# Ttc33 Tetratricopeptide repeat domain 33, Rattus norvegicus

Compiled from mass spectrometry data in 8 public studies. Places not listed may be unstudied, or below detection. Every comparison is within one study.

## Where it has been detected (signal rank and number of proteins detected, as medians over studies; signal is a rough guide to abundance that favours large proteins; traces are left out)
cultured neuronal cells	rank 3200 of 6300 (1 study)
spinal cord	rank 3600 of 7100 (1 study)
frontal cortex	rank 4000 of 6700 (1 study)
heart primordium	rank 4900 of 7200 (1 study)
hippocampus	rank 5400 of 8500 (2 studies, 4800 to 6000)
INS-1E cells	rank 6000 of 10000 (1 study)

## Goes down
angiotumoroids of primary rat breast tumor cells co-cultured with adipose-derived microvascular fragments in low-attachment culture vs spheroids of rat adipose-derived microvascular fragments grown in low-attachment culture | angiotumoroid (tumor cells plus microvascular fragments) vs microvascular fragment spheroid | 1.6× (n=4)

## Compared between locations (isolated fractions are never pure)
Rattus norvegicus INS-1E cells | cytoplasm vs total lysate | 1.6× higher (n=3)